**ribosome-binding protein 1 isoform X2 (XP_020933696.1) in Sus scrofa**

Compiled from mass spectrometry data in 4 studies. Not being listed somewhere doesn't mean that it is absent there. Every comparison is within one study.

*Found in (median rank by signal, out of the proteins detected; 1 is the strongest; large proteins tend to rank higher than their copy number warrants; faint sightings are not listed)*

* mandibular alveolar bone — #38 of 400 (1 study)
* maxillary alveolar bone — #45 of 430 (1 study)
* muscle satellite cells — #540 of 2700 (1 study)
* skeletal muscle (upper arm) — #470 of 1600 (1 study)
* skeletal muscle (thigh) — #500 of 1700 (1 study)
* skeletal muscle — #550 of 1800 (2 studies, 500 to 610)
* heart — #1200 of 1700 (1 study)